## Gsdmc3, Gasdermin-C3 in Mus musculus

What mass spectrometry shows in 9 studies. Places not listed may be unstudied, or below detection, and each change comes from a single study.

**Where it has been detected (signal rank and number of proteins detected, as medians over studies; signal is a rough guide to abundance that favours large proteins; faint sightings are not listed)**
- colon (Mus musculus with Citrobacter rodentium)	#1700 of 4700 (1 study)
- intestinal epithelial cells	#2300 of 7300 (1 study)
- colon epithelial cells	#2900 of 7300 (2 studies, 2600 to 3300)
- distal colon	#3200 of 6000 (1 study)
- colon	#6000 of 9400 (2 studies, 5900 to 6200)

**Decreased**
- wild-type C. rodentium-attached cells (6 dpi) vs uninfected, in EpCAM+ colonic epithelial cells sorted from distal colon of C57BL/6 mice: 2.6x (n=3)
- CRM12 C. rodentium-attached cells (6 dpi) vs uninfected, in EpCAM+ colonic epithelial cells sorted from distal colon of C57BL/6 mice: 2.1x (n=3)
- C. rodentium-attached vs non-attached cells, wild-type infection at 6 dpi, in EpCAM+ colonic epithelial cells sorted from distal colon of C57BL/6 mice: 1.6x (n=3)
- C. rodentium-attached vs non-attached cells, CRM12 infection at 6 dpi, in EpCAM+ colonic epithelial cells sorted from distal colon of C57BL/6 mice: 1.5x (n=3)
- wild-type Citrobacter rodentium infection vs uninfected, in intestinal epithelial cells isolated from the colon of mice: 2.1x (n=2)